== Dmel\CG34215 (GEO11311p1), Drosophila melanogaster ==

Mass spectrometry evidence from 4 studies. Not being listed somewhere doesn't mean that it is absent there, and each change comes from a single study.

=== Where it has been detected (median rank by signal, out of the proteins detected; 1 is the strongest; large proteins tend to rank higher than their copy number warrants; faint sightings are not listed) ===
- prepupa: rank 390 of 6900 (1 study)
- larva: rank 350 of 5000 (1 study)
- whole body: rank 2500 of 4400 (2 studies, 1200 to 3900)

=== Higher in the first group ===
- adult female Drosophila melanogaster at day 4 | Lsp2 RNAi vs lacZ RNAi control | 2.3× (n=6)
- indirect flight muscles of adult Drosophila melanogaster | salm knockdown vs wild type | 3.2× (n=2)

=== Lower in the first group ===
- Drosophila melanogaster prepupae | Lsp2 knockdown vs control | 6.2× (n=6)

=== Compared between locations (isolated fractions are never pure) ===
- Drosophila melanogaster | jump muscle vs flight muscle | 1.9× higher (n=2)